# Small nuclear ribonucleoprotein E (SNRPE), Sus scrofa [A1XQR9]

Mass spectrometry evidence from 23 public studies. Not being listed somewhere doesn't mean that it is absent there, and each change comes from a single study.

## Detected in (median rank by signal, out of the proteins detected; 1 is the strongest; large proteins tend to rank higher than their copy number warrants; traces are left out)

* lung — rank 420 of 6100 (1 study)
* pancreatic ductal organoids — rank 740 of 8300 (1 study)
* pancreas — rank 770 of 6500 (2 studies, 410 to 1100)
* liver — rank 790 of 5600 (1 study)
* proximal colon — rank 680 of 3500 (1 study)
* distal colon — rank 660 of 3200 (1 study)
* artery — rank 540 of 2100 (1 study)
* longissimus dorsi muscle — rank 970 of 5100 (1 study)
* peripheral blood mononuclear cells — rank 730 of 2800 (1 study)
* IPEC-J2 cells (Sus scrofa with Salmonella enterica) — rank 720 of 2100 (1 study)
* IPEC-J2 cells — rank 880 of 2000 (1 study)
* duodenum — rank 1200 of 3500 (1 study)
* breast — rank 950 of 2200 (1 study)
* jejunum — rank 1200 of 3500 (1 study)
* airway leukocytes — rank 1100 of 2400 (1 study)
* jejunum (Sus scrofa domesticus with Porcine epidemic diarrhea virus) — rank 860 of 1300 (1 study)
* pituitary gland — rank 2000 of 6400 (1 study)
* stomach fundus — rank 1200 of 2400 (1 study)
* ileum — rank 1500 of 3300 (1 study)
* lung lower lobe — rank 1500 of 3200 (1 study)
* lung upper lobe — rank 1500 of 2900 (1 study)
* skeletal muscle — rank 1400 of 2600 (2 studies, 1300 to 1500)
* lung — rank 2000 of 4600 (1 study)
* granulosa cells — rank 1700 of 3100 (1 study)
* muscle satellite cells — rank 1800 of 2700 (1 study)
* right atrium — rank 2600 of 5200 (1 study)
* left atrium — rank 2700 of 5200 (1 study)
* endometrium — rank 2700 of 5100 (1 study)
* left ventricle — rank 2600 of 5000 (1 study)
* right ventricle — rank 2800 of 5000 (1 study)
* anterior pituitary cells — rank 3200 of 6400 (1 study)
* caudate nucleus — rank 2900 of 5100 (1 study)
* cecum — rank 2500 of 3500 (1 study)

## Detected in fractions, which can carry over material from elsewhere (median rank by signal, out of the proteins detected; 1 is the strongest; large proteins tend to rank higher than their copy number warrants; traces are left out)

* artery, decellularized extracellular matrix — rank 370 of 2400 (1 study)
* breast, decellularized extracellular matrix — rank 360 of 1300 (1 study)

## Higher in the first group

* Duchenne muscular dystrophy model (DMD exon 52 deletion) vs wild type — skeletal muscle (tibialis cranialis) of 3.5-month-old pigs — 2.1-fold (n=3)

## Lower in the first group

* 6 months vs 0 months old, large-body Lijiang pigs — longissimus dorsi muscle of large-body Lijiang pigs — 2.6-fold (n=3)
* 6 months vs 0 months old, small-body Lijiang pigs — longissimus dorsi muscle of small-body Lijiang pigs — 3-fold (n=3)